RABEP1 (Rabaptin, RAB GTPase binding effector protein 1), Bos taurus

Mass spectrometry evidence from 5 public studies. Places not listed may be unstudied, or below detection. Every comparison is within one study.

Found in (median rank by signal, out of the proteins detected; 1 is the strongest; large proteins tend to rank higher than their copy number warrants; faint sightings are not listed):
  arcuate nucleus  rank 820 of 4300 (1 study)
  testis  rank 1400 of 4400 (1 study)
  submandibular gland  rank 2100 of 3100 (1 study)
  myoblasts  rank 2900 of 4800 (1 study)
  kidney  rank 3200 of 5200 (1 study)

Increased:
  primary bovine myoblast lines derived from skeletal muscle and expanded in culture | conventional differentiation medium vs undifferentiated myoblasts in myoblast medium | 1.8-fold (n=2)